# sulD Bifunctional folate synthesis protein in Streptococcus pneumoniae [P22291]

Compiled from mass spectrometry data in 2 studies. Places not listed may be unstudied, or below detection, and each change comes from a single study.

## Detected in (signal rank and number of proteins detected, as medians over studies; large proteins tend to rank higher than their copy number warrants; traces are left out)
• cultured cells [#660 of 1200 (2 studies, 540 to 780)]

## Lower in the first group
• Streptococcus pneumoniae strain BHN100 cultured to exponential phase | in vivo-mimicking metal medium (IVM-CDM) vs standard CDM | 1.7x (n=3)
• Streptococcus pneumoniae strain BHN418 cultured to exponential phase | in vivo-mimicking metal medium (IVM-CDM) vs standard CDM | 1.6x (n=3)